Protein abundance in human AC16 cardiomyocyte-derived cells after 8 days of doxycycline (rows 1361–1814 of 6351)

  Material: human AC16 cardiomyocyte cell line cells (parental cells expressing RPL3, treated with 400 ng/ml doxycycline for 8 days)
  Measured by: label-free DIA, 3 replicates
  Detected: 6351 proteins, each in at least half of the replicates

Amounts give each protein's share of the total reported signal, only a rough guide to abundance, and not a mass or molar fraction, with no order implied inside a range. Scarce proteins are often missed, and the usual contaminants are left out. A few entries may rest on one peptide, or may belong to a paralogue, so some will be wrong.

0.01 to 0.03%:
symbol	description
ABCF3	ATP-binding cassette sub-family F member 3
ACAP2	Arf-GAP with coiled-coil, ANK repeat and PH domain-containing protein 2
ACIN1	Apoptotic chromatin condensation inducer in the nucleus
ACP1	Low molecular weight phosphotyrosine protein phosphatase
ADD1	Alpha-adducin
ADD3	Gamma-adducin
ADI1	Acireductone dioxygenase
ADISSP	Adipose-secreted signaling protein
AFG3L2	Mitochondrial inner membrane m-AAA protease component AFG3L2
AGFG1	Arf-GAP domain and FG repeat-containing protein 1
AKAP12	A-kinase anchor protein 12
AKR7A2	Aflatoxin B1 aldehyde reductase member 2
ALCAM	CD166 antigen
ANAPC1	Anaphase-promoting complex subunit 1
AP3B1	AP-3 complex subunit beta-1
AP3S1	AP-3 complex subunit sigma-1
APEH	Acylamino-acid-releasing enzyme
APMAP	Adipocyte plasma membrane-associated protein
ARAP2	Arf-GAP with Rho-GAP domain, ANK repeat and PH domain-containing protein 2
ARF5	ADP-ribosylation factor 5
ARHGAP1	Rho GTPase-activating protein 1
ARHGAP17	Rho GTPase-activating protein 17
ARL6IP5	PRA1 family protein 3
ARPP19	cAMP-regulated phosphoprotein 19
ATP1B1	Sodium/potassium-transporting ATPase subunit beta-1
ATP2B1	Plasma membrane calcium-transporting ATPase 1
ATP2B4	Plasma membrane calcium-transporting ATPase 4
ATP6V1B2	V-type proton ATPase subunit B, brain isoform
ATP6V1C1	V-type proton ATPase subunit C 1
ATP6V1G1	V-type proton ATPase subunit G 1
BCAT1	Branched-chain-amino-acid aminotransferase, cytosolic
BCCIP	BRCA2 and CDKN1A-interacting protein
BIN1	Myc box-dependent-interacting protein 1
BPNT2	Golgi-resident adenosine 3',5'-bisphosphate 3'-phosphatase
BTNL2	Butyrophilin-like protein 2
BUD31	Protein BUD31 homolog
BYSL	Bystin
CAVIN3	Caveolae-associated protein 3
CBX1	Chromobox protein homolog 1
CCDC12	Coiled-coil domain-containing protein 12
CCDC47	PAT complex subunit CCDC47
CCN1	CCN family member 1
CD2AP	CD2-associated protein
CD2BP2	CD2 antigen cytoplasmic tail-binding protein 2
CD46	Membrane cofactor protein
CD63	CD63 antigen
CDC5L	Cell division cycle 5-like protein
CDK2	Cyclin-dependent kinase 2
CDK4	Cyclin-dependent kinase 4
CEP55	Centrosomal protein of 55 kDa
CERS6	Ceramide synthase 6
CGGBP1	CGG triplet repeat-binding protein 1
CHERP	Calcium homeostasis endoplasmic reticulum protein
CHMP1A	Charged multivesicular body protein 1a
CISD2	CDGSH iron-sulfur domain-containing protein 2
CLPP	ATP-dependent Clp protease proteolytic subunit, mitochondrial
CLPTM1	Putative lipid scramblase CLPTM1
CLUH	Clustered mitochondria protein homolog
CNDP2	Cytosolic non-specific dipeptidase
COL5A1	Collagen alpha-1(V) chain
COL6A1	Collagen alpha-1(VI) chain
COL6A3	Collagen alpha-3(VI) chain
COPS2	COP9 signalosome complex subunit 2
COPS8	COP9 signalosome complex subunit 8
COX20	Cytochrome c oxidase assembly protein COX20, mitochondrial
COX5B	Cytochrome c oxidase subunit 5B, mitochondrial
COX6B1	Cytochrome c oxidase subunit 6B1
CRK	Adapter molecule crk
CRYZ	Quinone oxidoreductase
CSNK2A2	Casein kinase II subunit alpha'
CSTF2	Cleavage stimulation factor subunit 2
CSTF2T	Cleavage stimulation factor subunit 2 tau variant
CTNNB1	Catenin beta-1
CYFIP1	Cytoplasmic FMR1-interacting protein 1
CYP51A1	Lanosterol 14-alpha demethylase
CZIB	CXXC motif containing zinc binding protein
DARS2	Aspartate--tRNA ligase, mitochondrial
DAZAP1	DAZ-associated protein 1
DCTN3	Dynactin subunit 3
DDX18	ATP-dependent RNA helicase DDX18
DDX23	Probable ATP-dependent RNA helicase DDX23
DDX46	Probable ATP-dependent RNA helicase DDX46
DECR1	2,4-dienoyl-CoA reductase [(3E)-enoyl-CoA-producing], mitochondrial
DHFR	Dihydrofolate reductase
DLAT	Dihydrolipoyllysine-residue acetyltransferase component of pyruvate dehydrogenase complex, mitochondrial
DNAJB11	DnaJ homolog subfamily B member 11
DNAJC7	DnaJ homolog subfamily C member 7
DPY30	Protein dpy-30 homolog
DR1	Protein Dr1
DYNLT1	Dynein light chain Tctex-type 1
EIF2AK2	Interferon-induced, double-stranded RNA-activated protein kinase
EIF2B1	Translation initiation factor eIF2B subunit alpha
EIF2B3	Translation initiation factor eIF2B subunit gamma
EIF4G3	Eukaryotic translation initiation factor 4 gamma 3
ELAC2	Zinc phosphodiesterase ELAC protein 2
ELOC	Elongin-C
ELOVL5	Very long chain fatty acid elongase 5
EMC6	ER membrane protein complex subunit 6
EMC7	Endoplasmic reticulum membrane protein complex subunit 7
EMG1	Ribosomal RNA small subunit methyltransferase NEP1
ENY2	Transcription and mRNA export factor ENY2
EPHX1	Epoxide hydrolase 1
ETFA	Electron transfer flavoprotein subunit alpha, mitochondrial
EXOSC3	Exosome complex component RRP40
EXOSC4	Exosome complex component RRP41
EXOSC9	Exosome complex component RRP45
FAF1	FAS-associated factor 1
FAF2	FAS-associated factor 2
FIS1	Mitochondrial fission 1 protein
FKBP14	Peptidyl-prolyl cis-trans isomerase FKBP14
FKBP1A	Peptidyl-prolyl cis-trans isomerase FKBP1A
FKBP8	Peptidyl-prolyl cis-trans isomerase FKBP8
FLOT1	Flotillin-1
FMC1	Protein FMC1 homolog
FTO	Alpha-ketoglutarate-dependent dioxygenase FTO
GAR1	H/ACA ribonucleoprotein complex subunit 1
GBF1	Golgi-specific brefeldin A-resistance guanine nucleotide exchange factor 1
GCN1	Stalled ribosome sensor GCN1
GGH	Gamma-glutamyl hydrolase
GHITM	Growth hormone-inducible transmembrane protein
GIPC1	PDZ domain-containing protein GIPC1
GJA9	Gap junction alpha-9 protein
GLE1	mRNA export factor GLE1
GLRX	Glutaredoxin-1
GMPPB	Mannose-1-phosphate guanylyltransferase catalytic subunit beta
GNAS	Protein ALEX
GPD2	Glycerol-3-phosphate dehydrogenase, mitochondrial
GPX1	Glutathione peroxidase 1
GRSF1	G-rich sequence factor 1
GSR	Glutathione reductase, mitochondrial
GSTM3	Glutathione S-transferase Mu 3
GYG1	Glycogenin-1
HEBP1	Heme-binding protein 1
HIGD1A	HIG1 domain family member 1A, mitochondrial
HK2	Hexokinase-2
HSD17B10	3-hydroxyacyl-CoA dehydrogenase type-2
HSPA14	Heat shock 70 kDa protein 14
ICAM1	Intercellular adhesion molecule 1
IDH3A	Isocitrate dehydrogenase [NAD] subunit alpha, mitochondrial
IER3IP1	Immediate early response 3-interacting protein 1
IGF2BP2	Insulin-like growth factor 2 mRNA-binding protein 2
IGF2R	Cation-independent mannose-6-phosphate receptor
IK	Protein Red
IKBIP	Inhibitor of nuclear factor kappa-B kinase-interacting protein
IMPA1	Inositol monophosphatase 1
IRGQ	Immunity-related GTPase family Q protein
IST1	IST1 homolog
ITPA	Inosine triphosphate pyrophosphatase
KDELR3	ER lumen protein-retaining receptor 3
KIF5B	Kinesin-1 heavy chain
KLC1	Kinesin light chain 1
KPNA4	Importin subunit alpha-3
KRTCAP2	Dolichyl-diphosphooligosaccharide--protein glycosyltransferase subunit KCP2
LAMB1	Laminin subunit beta-1
LAMC1	Laminin subunit gamma-1
LAMTOR1	Ragulator complex protein LAMTOR1
LARP1	La-related protein 1
LARS1	Leucine--tRNA ligase, cytoplasmic
LMO7	LIM domain only protein 7
LRP1	Prolow-density lipoprotein receptor-related protein 1
LRRC40	Leucine-rich repeat-containing protein 40
LRRC47	Leucine-rich repeat-containing protein 47
LRRFIP2	Leucine-rich repeat flightless-interacting protein 2
LSM4	U6 snRNA-associated Sm-like protein LSm4
LYAR	Cell growth-regulating nucleolar protein
LYPLA1	Acyl-protein thioesterase 1
MAD2L1	Mitotic spindle assembly checkpoint protein MAD2A
MAPK1IP1L	MAPK-interacting and spindle-stabilizing protein-like
MAPK6	Mitogen-activated protein kinase 6
MAT2B	Methionine adenosyltransferase 2 subunit beta
ME2	NAD-dependent malic enzyme, mitochondrial
METAP1	Methionine aminopeptidase 1
MICOS10	MICOS complex subunit MIC10
MOB1B	MOB kinase activator 1B
MORF4L2	Mortality factor 4-like protein 2
MRPS15	Small ribosomal subunit protein uS15m
MRPS27	Small ribosomal subunit protein mS27
MRTO4	mRNA turnover protein 4 homolog
MTA3	Metastasis-associated protein MTA3
MTDH	Protein LYRIC
MVD	Diphosphomevalonate decarboxylase
MVK	Mevalonate kinase
MYG1	MYG1 exonuclease
MYO1B	Unconventional myosin-Ib
NAA15	N-alpha-acetyltransferase 15, NatA auxiliary subunit
NAT10	RNA cytidine acetyltransferase
NCAPG	Condensin complex subunit 3
NCAPH	Condensin complex subunit 2
NCDN	Neurochondrin
NDC80	Kinetochore protein NDC80 homolog
NDUFA10	NADH dehydrogenase [ubiquinone] 1 alpha subcomplex subunit 10, mitochondrial
NDUFA2	NADH dehydrogenase [ubiquinone] 1 alpha subcomplex subunit 2
NDUFA8	NADH dehydrogenase [ubiquinone] 1 alpha subcomplex subunit 8
NDUFAB1	Acyl carrier protein, mitochondrial
NDUFB11	NADH dehydrogenase [ubiquinone] 1 beta subcomplex subunit 11, mitochondrial
NDUFS7	NADH dehydrogenase [ubiquinone] iron-sulfur protein 7, mitochondrial
NECTIN2	Nectin-2
NEU1	Sialidase-1
NFU1	NFU1 iron-sulfur cluster scaffold homolog, mitochondrial
NHERF1	Na(+)/H(+) exchange regulatory cofactor NHE-RF1
NIF3L1	NIF3-like protein 1
NIFK	MKI67 FHA domain-interacting nucleolar phosphoprotein
NIP7	60S ribosome subunit biogenesis protein NIP7 homolog
NIT2	Omega-amidase NIT2
NNT	NAD(P) transhydrogenase, mitochondrial
NOMO1	BOS complex subunit NOMO1
NPM3	Nucleoplasmin-3
NR2F2	COUP transcription factor 2
NRDC	Nardilysin
NUCKS1	Nuclear ubiquitous casein and cyclin-dependent kinase substrate 1
NUDCD1	NudC domain-containing protein 1
NUMA1	Nuclear mitotic apparatus protein 1
NUP107	Nuclear pore complex protein Nup107
NUP214	Nuclear pore complex protein Nup214
NUP50	Nuclear pore complex protein Nup50
NUP62	Nuclear pore glycoprotein p62
NXN	Nucleoredoxin
OCIAD1	OCIA domain-containing protein 1
OSBP	Oxysterol-binding protein 1
OXCT1	Succinyl-CoA:3-ketoacid coenzyme A transferase 1, mitochondrial
PAK1	Serine/threonine-protein kinase PAK 1
PALM2AKAP2	PALM2-AKAP2 fusion protein
PARVA	Alpha-parvin
PATL1	Protein PAT1 homolog 1
PBK	Lymphokine-activated killer T-cell-originated protein kinase
PCYOX1	Prenylcysteine oxidase 1
PCYT1A	Choline-phosphate cytidylyltransferase A
PDCD5	Programmed cell death protein 5
PDCD6	Programmed cell death protein 6
PDCL3	Phosducin-like protein 3
PDLIM4	PDZ and LIM domain protein 4
PDXK	Pyridoxal kinase
PEF1	Peflin
PELP1	Proline-, glutamic acid- and leucine-rich protein 1
PEPD	Xaa-Pro dipeptidase
PES1	Pescadillo homolog
PFKM	ATP-dependent 6-phosphofructokinase, muscle type
PGM1	Phosphoglucomutase-1
PITRM1	Presequence protease, mitochondrial
PLCL1/PLCL2	Inactive phospholipase C-like protein 1
PML	Protein PML
POLA1	DNA polymerase alpha catalytic subunit
POLD2	DNA polymerase delta subunit 2
POLR2B	DNA-directed RNA polymerase II subunit RPB2
POLR2E	DNA-directed RNA polymerases I, II, and III subunit RPABC1
POR	NADPH--cytochrome P450 reductase
PPIC	Peptidyl-prolyl cis-trans isomerase C
PPIL1	Peptidyl-prolyl cis-trans isomerase-like 1
PPME1	Protein phosphatase methylesterase 1
PPP1R12A	Protein phosphatase 1 regulatory subunit 12A
PPP1R7	Protein phosphatase 1 regulatory subunit 7
PPP2R2A	Serine/threonine-protein phosphatase 2A 55 kDa regulatory subunit B alpha isoform
PPP2R5C	Serine/threonine-protein phosphatase 2A 56 kDa regulatory subunit gamma isoform
PPP3CA	Protein phosphatase 3 catalytic subunit alpha
PRKACB	cAMP-dependent protein kinase catalytic subunit beta
PRKCA	Protein kinase C alpha type
PRMT5	Protein arginine N-methyltransferase 5
PRPF3	U4/U6 small nuclear ribonucleoprotein Prp3
PRPF31	U4/U6 small nuclear ribonucleoprotein Prp31
PRPF4	U4/U6 small nuclear ribonucleoprotein Prp4
PRRC1	Protein PRRC1
PRTFDC1	Phosphoribosyltransferase domain-containing protein 1
PSMG1	Proteasome assembly chaperone 1
PWP1	Periodic tryptophan protein 1 homolog
PWP2	Periodic tryptophan protein 2 homolog
PYCR1	Pyrroline-5-carboxylate reductase 1, mitochondrial
PYGL	Glycogen phosphorylase, liver form
RAB14	Ras-related protein Rab-14
RAB18	Ras-related protein Rab-18
RAB26	Ras-related protein Rab-26
RAB3B	Ras-related protein Rab-3B
RABGGTA	Geranylgeranyl transferase type-2 subunit alpha
RBM10	RNA-binding protein 10
RBM17	Splicing factor 45
RBM19	Probable RNA-binding protein 19
RBM25	RNA-binding protein 25
RBX1	E3 ubiquitin-protein ligase RBX1
RCN2	Reticulocalbin-2
REEP5	Receptor expression-enhancing protein 5
RFC3	Replication factor C subunit 3
RFC4	Replication factor C subunit 4
RHEB	GTP-binding protein Rheb
RHOG	Rho-related GTP-binding protein RhoG
RNF114	E3 ubiquitin-protein ligase RNF114
ROMO1	Reactive oxygen species modulator 1
RPE	Ribulose-phosphate 3-epimerase
RRP12	RRP12-like protein
RRS1	Ribosome biogenesis regulatory protein homolog
SACM1L	Phosphatidylinositol-3-phosphatase SAC1
SAFB2	Scaffold attachment factor B2
SAR1A	Small COPII coat GTPase SAR1A
SART3	Spliceosome associated factor 3, U4/U6 recycling protein
SCAMP3	Secretory carrier-associated membrane protein 3
SCD	Stearoyl-CoA desaturase
SDHA	Succinate dehydrogenase [ubiquinone] flavoprotein subunit, mitochondrial
SEC23B	Protein transport protein Sec23B
SEC24D	Protein transport protein Sec24D
SEC63	Translocation protein SEC63 homolog
SEPHS1	Selenide, water dikinase 1
SF3B4	Splicing factor 3B subunit 4
SFXN1	Sideroflexin-1
SHMT1	Serine hydroxymethyltransferase, cytosolic
SLC25A11	Mitochondrial 2-oxoglutarate/malate carrier protein
SLC25A13	Electrogenic aspartate/glutamate antiporter SLC25A13, mitochondrial
SLC27A4	Long-chain fatty acid transport protein 4
SLC52A2	Solute carrier family 52, riboflavin transporter, member 2
SLIRP	SRA stem-loop-interacting RNA-binding protein, mitochondrial
SMARCA1	SWI/SNF-related matrix-associated actin-dependent regulator of chromatin subfamily A member 1
SMARCA4	SWI/SNF-related matrix-associated actin-dependent regulator of chromatin subfamily A member 4
SMARCC1	SWI/SNF complex subunit SMARCC1
SMARCE1	SWI/SNF-related matrix-associated actin-dependent regulator of chromatin subfamily E member 1
SMC1A	Structural maintenance of chromosomes protein 1A
SNAP23	Synaptosomal-associated protein 23
SNRPB2	U2 small nuclear ribonucleoprotein B''
SNX1	Sorting nexin-1
SNX6	Sorting nexin-6
SON	Protein SON
SP140L	Nuclear body protein SP140-like protein
SRP54	Signal recognition particle subunit SRP54
SRP68	Signal recognition particle subunit SRP68
SRP72	Signal recognition particle subunit SRP72
SRPK1	SRSF protein kinase 1
SRSF11	Serine/arginine-rich splicing factor 11
STAM	Signal transducing adapter molecule 1
STAU1	Double-stranded RNA-binding protein Staufen homolog 1
STX7	Syntaxin-7
SUCLA2	Succinate--CoA ligase [ADP-forming] subunit beta, mitochondrial
SUCLG1	Succinate--CoA ligase [ADP/GDP-forming] subunit alpha, mitochondrial
SUCLG2	Succinate--CoA ligase [GDP-forming] subunit beta, mitochondrial
TBCC	Tubulin-specific chaperone C
TCERG1	Transcription elongation regulator 1
TCOF1	Treacle protein
TESMIN	Tesmin
THBS1	Thrombospondin-1
THOC3	THO complex subunit 3
THOP1	Thimet oligopeptidase
TIMM44	Mitochondrial import inner membrane translocase subunit TIM44
TM9SF2	Transmembrane 9 superfamily member 2
TMED1	Transmembrane emp24 domain-containing protein 1
TMED4	Transmembrane emp24 domain-containing protein 4
TMEM14C	Transmembrane protein 14C
TMEM97	Sigma intracellular receptor 2
TOMM70	Mitochondrial import receptor subunit TOM70
TRAPPC3	Trafficking protein particle complex subunit 3
TSFM	Elongation factor Ts, mitochondrial
TSPO	Putative peripheral benzodiazepine receptor-related protein
TTLL12	Tubulin--tyrosine ligase-like protein 12
TUBG1	Tubulin gamma-1 chain
TWF1	Twinfilin-1
TXNDC9	Thioredoxin domain-containing protein 9
U2SURP	U2 snRNP-associated SURP motif-containing protein
UBE2D1/UBE2D4	Ubiquitin-conjugating enzyme E2 D1
UBE2S	Ubiquitin-conjugating enzyme E2 S
UBE2Z	Ubiquitin-conjugating enzyme E2 Z
UBXN1	UBX domain-containing protein 1
UCK2	Uridine-cytidine kinase 2
UFC1	Ubiquitin-fold modifier-conjugating enzyme 1
UHRF1	E3 ubiquitin-protein ligase UHRF1
UQCR10	Cytochrome b-c1 complex subunit 9
USP10	Ubiquitin carboxyl-terminal hydrolase 10
VAMP3	Vesicle-associated membrane protein 3
VASP	Vasodilator-stimulated phosphoprotein
VPS28	Vacuolar protein sorting-associated protein 28 homolog
VPS29	Vacuolar protein sorting-associated protein 29
VTA1	Vacuolar protein sorting-associated protein VTA1 homolog
VWA8	von Willebrand factor A domain-containing protein 8
WBP11	WW domain-binding protein 11
WBP2	WW domain-binding protein 2
WDR12	Ribosome biogenesis protein WDR12
WDR36	WD repeat-containing protein 36
WDR43	WD repeat-containing protein 43
WDR77	Methylosome protein WDR77
XRN2	5'-3' exoribonuclease 2
YIPF5	Protein YIPF5
YKT6	Synaptobrevin homolog YKT6
YTHDF3	YTH domain-containing family protein 3
ZC3HAV1	Zinc finger CCCH-type antiviral protein 1
ZFR	Zinc finger RNA-binding protein
ZNF326	DBIRD complex subunit ZNF326

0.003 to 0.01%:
symbol	protein name
AHCYL2	Adenosylhomocysteinase 3
ASPM	Abnormal spindle-like microcephaly-associated protein
ATP6V0C	V-type proton ATPase 16 kDa proteolipid subunit c
BAG3	BAG family molecular chaperone regulator 3
BLVRA	Biliverdin reductase A
BRK1	Protein BRICK1
C4A/C4B	Complement C4-A
CAB39	Calcium-binding protein 39
CDK13	Cyclin-dependent kinase 13
CKS2	Cyclin-dependent kinases regulatory subunit 2
COPS4	COP9 signalosome complex subunit 4
CTBP1	C-terminal-binding protein 1
CUL5	Cullin-5
DCTPP1	dCTP pyrophosphatase 1
DDI2	Protein DDI1 homolog 2
DIS3	Exosome complex exonuclease RRP44
DPM1	Dolichol-phosphate mannosyltransferase subunit 1
DPM3	Dolichol-phosphate mannosyltransferase subunit 3
EIF1	Eukaryotic translation initiation factor 1
EIF4A2	Eukaryotic initiation factor 4A-II
EXOSC10	Exosome complex component 10
GATD3	Glutamine amidotransferase-like class 1 domain-containing protein 3, mitochondrial
GLTP	Glycolipid transfer protein
GMFB	Glia maturation factor beta
GNL1	Guanine nucleotide-binding protein-like 1
GPRC5A	Retinoic acid-induced protein 3
IMP3	U3 small nucleolar ribonucleoprotein protein IMP3
IPO4	Importin-4
KIF11	Kinesin-like protein KIF11
KTN1	Kinectin
MAPK14	Mitogen-activated protein kinase 14
MCAM	Cell surface glycoprotein MUC18
ME1	NADP-dependent malic enzyme
MIOS	GATOR2 complex protein MIOS
MRPS22	Small ribosomal subunit protein mS22
MT-ATP8	ATP synthase F(0) complex subunit 8
NAXE	NAD(P)H-hydrate epimerase
NCOA5	Nuclear receptor coactivator 5
NDUFB3	NADH dehydrogenase [ubiquinone] 1 beta subcomplex subunit 3
NDUFC2	NADH dehydrogenase [ubiquinone] 1 subunit C2
NEXN	Nexilin
OGT	UDP-N-acetylglucosamine--peptide N-acetylglucosaminyltransferase 110 kDa subunit
PFDN5	Prefoldin subunit 5
PICALM	Phosphatidylinositol-binding clathrin assembly protein
PLAA	Phospholipase A-2-activating protein
POLDIP2	Polymerase delta-interacting protein 2
POLDIP3	Polymerase delta-interacting protein 3
POLR1C	DNA-directed RNA polymerases I and III subunit RPAC1
PPIH	Peptidyl-prolyl cis-trans isomerase H
PPP1R13L	RelA-associated inhibitor
PRPSAP2	Phosphoribosyl pyrophosphate synthase-associated protein 2
QDPR	Dihydropteridine reductase
RBM42	RNA-binding protein 42
RPAP3	RNA polymerase II-associated protein 3
SCO1	Protein SCO1 homolog, mitochondrial
SEC23IP	SEC23-interacting protein
SLC39A14	Metal cation symporter ZIP14
SOD1	Superoxide dismutase [Cu-Zn]
SPATS2L	SPATS2-like protein
SRPRA	Signal recognition particle receptor subunit alpha
SRRM1	Serine/arginine repetitive matrix protein 1
STK4	Serine/threonine-protein kinase 4
TCEAL3	Transcription elongation factor A protein-like 3
TERT	Telomerase reverse transcriptase
TES	Testin
TIMM50	Mitochondrial import inner membrane translocase subunit TIM50
TMEM165	Putative divalent cation/proton antiporter TMEM165
TPX2	Targeting protein for Xklp2
TRIO	Triple functional domain protein
TRIP12	E3 ubiquitin-protein ligase TRIP12
TRIP6	Thyroid receptor-interacting protein 6
TRMT112	Multifunctional methyltransferase subunit TRM112-like protein
VPS4B	Vacuolar protein sorting-associated protein 4B
WDR3	WD repeat-containing protein 3
XPNPEP1	Xaa-Pro aminopeptidase 1